# ADF3 (Actin-depolymerizing factor 3), Oryza sativa

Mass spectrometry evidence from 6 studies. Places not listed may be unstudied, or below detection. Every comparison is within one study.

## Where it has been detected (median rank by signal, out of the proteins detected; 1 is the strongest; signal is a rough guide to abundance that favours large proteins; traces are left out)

- seedling; #930 of 4200 (1 study)
- seed; #1600 of 6000 (1 study)
- leaf; #2800 of 5200 (4 studies, 900 to 3600)

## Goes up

- leaves of two-week-old hydroponically grown rice plants | 150 mM NaCl (12 h) vs untreated | 1.9x (n=3)

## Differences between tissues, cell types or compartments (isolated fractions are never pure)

- Oryza sativa | seed vs leaf | 6.2x higher (n=3)